**Lipid species in fasting human blood plasma measured by reversed-phase LC-MS in positive ion mode**

Plasma was taken from fasting healthy adult volunteers just before they ate a test meal made with a control fat blend of corn, safflower, sunflower and olive oils. Lipids were extracted with methanol and methyl tert-butyl ether and measured on a high-resolution time-of-flight instrument. Concentrations were estimated against one spiked internal standard per lipid class. Species are reported by total carbons and double bonds across their fatty chains, such as PC 34:2.

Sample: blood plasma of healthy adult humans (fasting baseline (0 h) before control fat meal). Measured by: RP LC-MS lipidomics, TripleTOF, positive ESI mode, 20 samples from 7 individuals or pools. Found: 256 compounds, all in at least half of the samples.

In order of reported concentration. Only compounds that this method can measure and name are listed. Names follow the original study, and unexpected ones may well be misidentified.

| Molecule | Detected in |
| --- | --- |
| PC 34:2 | 20/20 |
| PC 36:2 | 20/20 |
| PC 36:4 | 20/20 |
| TG 52:3 | 20/20 |
| PC 34:1 | 20/20 |
| TG 52:2 | 20/20 |
| PC 36:3 | 20/20 |
| PC 38:4 | 20/20 |
| PC 38:6 | 20/20 |
| TG 52:4 | 20/20 |
| TG 50:2 | 20/20 |
| SM 34:1;O2 | 20/20 |
| TG 54:4 | 20/20 |
| TG 54:3 | 20/20 |
| TG 50:1 | 20/20 |
| PC 38:5 | 20/20 |
| TG 54:5 | 20/20 |
| TG 50:3 | 20/20 |
| PC 38:3 | 20/20 |
| PC 36:1 | 20/20 |
| CE 18:2 | 20/20 |
| LPC 16:0 | 20/20 |
| SM 42:2;O2 | 20/20 |
| TG 48:1 | 20/20 |
| SM 36:2;O2 | 20/20 |
| PC 40:6 | 20/20 |
| TG 54:2 | 20/20 |
| SM 40:1;O2 | 20/20 |
| CE 16:0 | 20/20 |
| TG 54:6 | 20/20 |
| TG 52:1 | 20/20 |
| TG 50:0 | 20/20 |
| PC 36:5 | 20/20 |
| PC 32:1 | 20/20 |
| SM 36:1;O2 | 20/20 |
| PC O-38:5 | 20/20 |
| TG 52:0 | 20/20 |
| SM 40:2;O2 | 20/20 |
| PC 32:0 | 20/20 |
| LPC 18:2 | 20/20 |
| SM 42:3;O2 | 20/20 |
| PC P-36:4 or PC O-36:5 | 20/20 |
| CE 20:4 | 20/20 |
| PC 34:3 | 20/20 |
| TG 56:6 | 20/20 |
| TG 56:7 | 20/20 |
| TG 56:5 | 20/20 |
| TG 48:2 | 20/20 |
| SM 34:2;O2 | 20/20 |
| PC 35:2 | 20/20 |
| TG 51:2 | 20/20 |
| SM 38:1;O2 | 20/20 |
| SM 42:1;O2 | 20/20 |
| LPC 18:0 | 20/20 |
| PC 40:5 | 20/20 |
| LPC 18:1 | 20/20 |
| SM 32:1;O2 | 20/20 |
| PC P-34:2 or PC O-34:3 | 20/20 |
| SM 41:1;O2 | 20/20 |
| TG 52:5 | 20/20 |
| PC 30:0 | 20/20 |
| PC 40:7 | 20/20 |
| TG 54:0 | 20/20 |
| PC O-38:4 | 20/20 |
| TG 51:3 | 20/20 |
| TG 53:2 | 20/20 |
| TG 53:3 | 20/20 |
| SM 41:2;O2 | 20/20 |
| TG 50:4 | 20/20 |
| PC 33:2 | 20/20 |
| TG 56:8 | 20/20 |
| Cer 42:1;O2 | 20/20 |
| SM 38:2;O2 | 20/20 |
| PC O-38:6 or PC P-38:5 | 20/20 |
| SM 33:1;O2 | 20/20 |
| PC 33:1 | 20/20 |
| PC 32:2 | 20/20 |
| TG 64:2 | 20/20 |
| PC O-34:2 | 20/20 |
| SM 34:0 | 20/20 |
| SM 39:1;O2 | 20/20 |
| PC 35:1 | 20/20 |
| TG 48:0 | 20/20 |
| TG 49:1 | 20/20 |
| PE P-38:4 or PE O-38:5 | 20/20 |
| LPC 20:4 | 20/20 |
| PE 38:4 | 20/20 |
| TG 49:2 | 20/20 |
| PC 34:0 | 20/20 |
| TG 53:4 | 20/20 |
| TG 48:3 | 20/20 |
| DG 36:3 | 20/20 |
| TG 56:4 | 20/20 |
| PC 37:4 | 20/20 |
| TG 46:1 | 20/20 |
| PC 40:4 | 20/20 |
| TG 54:1 | 20/20 |
| Cer 42:2;O2 | 20/20 |
| PE P-36:4 or PE O-36:5 | 20/20 |
| DG 36:2 | 20/20 |
| PC 38:2 | 20/20 |
| TG 46:0 | 20/20 |
| PC O-32:0 | 20/20 |
| TG 56:3 | 20/20 |
| PC 35:4 | 20/20 |
| PC 35:3 | 20/20 |
| Cer 40:1;O2 | 20/20 |
| TG 54:7 | 20/20 |
| PC 38:7 | 20/20 |
| Cer 41:1;O2 | 20/20 |
| PC O-36:3 | 20/20 |
| TG 58:8 | 20/20 |
| PC 34:4 | 20/20 |
| PC O-36:2 | 20/20 |
| CE 22:6 | 20/20 |
| PE O-38:6 | 20/20 |
| Hex2Cer 34:1;O2 | 20/20 |
| PC O-38:7 or PC P-38:6 | 20/20 |
| TG 51:1 | 20/20 |
| PC P-40:4 or PC O-40:5 | 20/20 |
| TG 51:4 | 20/20 |
| PC O-40:7 | 20/20 |
| CE 18:1 | 20/20 |
| PE 38:6 | 20/20 |
| PE 36:4 | 20/20 |
| PC O-44:5 or PC P-44:4 | 20/20 |
| LPE 22:3 | 20/20 |
| PE 36:2 | 20/20 |
| SM 43:2;O2 | 20/20 |
| PC P-42:4 or PC O-42:5 | 20/20 |
| PC 37:2 | 20/20 |
| TG 46:2 | 20/20 |
| PC O-36:6 | 20/20 |
| LPC 20:3 | 20/20 |
| TG 58:9 | 20/20 |
| PE 34:2 | 20/20 |
| PC 31:0 | 20/20 |
| DG 36:4 | 20/20 |
| PC P-40:3 or PC O-40:4 | 20/20 |
| PC 33:0 | 20/20 |
| PE O-36:3 | 20/20 |
| TG 56:2 | 20/20 |
| SM 36:0;O2 | 20/20 |
| PC O-40:6 or PC P-40:5 | 20/20 |
| CE 20:5 | 20/20 |
| HexCer 42:1;O2 | 20/20 |
| TG 58:6 | 20/20 |
| PC O-42:6 or PC P-42:5 | 20/20 |
| TG 49:0 | 20/20 |
| TG 52:6 | 20/20 |
| TG 50:5 | 20/20 |
| PC O-40:7 or PC P-40:6 | 20/20 |
| TG 49:3 | 20/20 |
| SM 32:2;O2 | 20/20 |
| LPC 16:1 | 20/20 |
| HexCer 40:1;O2 | 20/20 |
| PC 36:6 | 20/20 |
| PC 37:6 | 20/20 |
| DG 34:1 | 20/20 |
| PC 38:1 | 20/20 |
| TG 48:4 | 20/20 |
| TG 58:2 | 20/20 |
| TG 44:0 | 20/20 |
| Cer 34:1;O2 | 20/20 |
| TG 58:10 | 20/20 |
| TG 56:1 | 20/20 |
| SM 43:1;O2 | 20/20 |
| TG 53:1 | 20/20 |
| HexCer 42:2;O2 | 20/20 |
| TG 55:3 | 20/20 |
| PC 40:8 | 20/20 |
| DG 34:2 | 20/20 |
| DG 38:5 | 20/20 |
| SM 40:0;O2 | 20/20 |
| PC 39:4 | 20/20 |
| PE O-40:5 or PE P-40:4 | 20/20 |
| TG 44:1 | 20/20 |
| PC 37:5 | 20/20 |
| LPC 14:0 | 20/20 |
| CE 18:3 | 20/20 |
| PC O-32:2 | 20/20 |
| TG 56:0 | 20/20 |
| PE O-40:6 or PE P-40:5 | 20/20 |
| DG 38:6 | 20/20 |
| SM 30:1;O2 | 20/20 |
| PC O-34:0 | 20/20 |
| LPC 15:0 | 20/20 |
| PC P-34:0 or PC O-34:1 | 20/20 |
| DG 36:5 | 20/20 |
| CE 20:3 | 20/20 |
| PC 28:0 | 20/20 |
| TG 56:9 | 20/20 |
| SM 32:0;O2 | 20/20 |
| TG 60:2 | 20/20 |
| TG 58:5 | 20/20 |
| PE 36:1 | 20/20 |
| TG 46:3 | 20/20 |
| TG 58:3 | 20/20 |
| TG 42:0 | 20/20 |
| LPE 20:4 | 20/20 |
| TG 58:1 | 20/20 |
| PE O-36:2 or PE P-36:1 | 20/20 |
| PC O-42:3 or PC P-42:2 | 20/20 |
| CAR 18:1 | 20/20 |
| LPE 18:2 | 20/20 |
| SM 36:3;O2 | 20/20 |
| PE O-34:2 or PE P-34:1 | 20/20 |
| TG 55:2 | 20/20 |
| TG 60:3 | 20/20 |
| LPC 20:5 | 20/20 |
| PC 42:10 | 20/20 |
| DG 36:1 | 20/20 |
| LPC 22:5 | 20/20 |
| TG 40:0 | 20/20 |
| LPE 18:0 | 20/20 |
| LPC 18:3 | 20/20 |
| TG 58:4 | 20/20 |
| Cer 38:1;O2 | 20/20 |
| DG 32:1 | 20/20 |
| TG 44:2 | 20/20 |
| TG 60:1 | 20/20 |
| CAR 18:2 | 20/20 |
| TG 55:1 | 20/20 |
| Cer 36:1;O2 | 20/20 |
| LPE 22:6 | 20/20 |
| TG 57:2 | 20/20 |
| DG 34:3 | 20/20 |
| TG 53:0 | 20/20 |
| TG 54:8 | 20/20 |
| TG 51:5 | 20/20 |
| DG 34:0 | 19/20 |
| TG 56:10 | 20/20 |
| TG 50:6 | 20/20 |
| TG 57:1 | 20/20 |
| DG 36:6 | 18/20 |
| DG 36:0 | 20/20 |
| TG 42:1 | 20/20 |
| TG 60:4 | 20/20 |
| TG 46:4 | 20/20 |
| TG 60:6 | 20/20 |
| TG 48:5 | 20/20 |
| TG 59:2 | 20/20 |
| TG 62:3 | 20/20 |
| TG 62:4 | 20/20 |
| TG 60:5 | 20/20 |
| TG 40:1 | 20/20 |
| TG 59:3 | 20/20 |
| TG 42:2 | 20/20 |
| DG 32:0 | 15/20 |
| TG 54:9 | 20/20 |
| TG 46:5 | 20/20 |
| TG 62:2 | 20/20 |
| TG 42:3 | 20/20 |
| TG 48:6 | 20/20 |
| TG 64:3 | 15/20 |
| TG 64:4 | 11/20 |

Phosphatidylcholines with linoleate-containing compositions (PC 34:2, PC 36:2) and triacylglycerols such as TG 52:3 and TG 52:2 lead the list, with sphingomyelin SM 34:1;O2 further down. Cholesteryl esters ionize weakly under these conditions and are calibrated against a single standard. CE 18:2, which is among the most plentiful lipids in human plasma, is therefore probably underestimated here.